PHF3 – PHD finger protein 3 in Canis lupus

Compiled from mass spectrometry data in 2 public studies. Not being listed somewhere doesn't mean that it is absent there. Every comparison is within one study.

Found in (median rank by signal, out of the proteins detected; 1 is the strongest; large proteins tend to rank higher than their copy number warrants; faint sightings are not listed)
• endothelial colony-forming cells — rank 3000 of 7200 (1 study)

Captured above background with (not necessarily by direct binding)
• claudin 1 pull-down vs GFP alone, in anti-GFP pull-downs from MDCK-C7 cells expressing tagged human claudins or GFP: 2.4× (n=4)
• claudin 5 pull-down vs GFP alone, in anti-GFP pull-downs from MDCK-C7 cells expressing tagged human claudins or GFP: 2.1× (n=4)